## HEX1, Beta-hexosaminidase in Candida albicans

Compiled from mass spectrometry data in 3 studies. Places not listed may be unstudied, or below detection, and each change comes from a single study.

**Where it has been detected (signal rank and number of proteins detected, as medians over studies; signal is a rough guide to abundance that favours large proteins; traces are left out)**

- cultured cells — no. 2500 of 3600 (1 study)

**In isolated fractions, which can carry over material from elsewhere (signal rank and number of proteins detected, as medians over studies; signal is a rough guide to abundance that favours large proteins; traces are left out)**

- biofilm, extracellular vesicles — no. 110 of 400 (1 study)

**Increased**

- YNB-NAG vs YNB minimal medium [Candida albicans SC5314 cells]: 8.3x (n=4)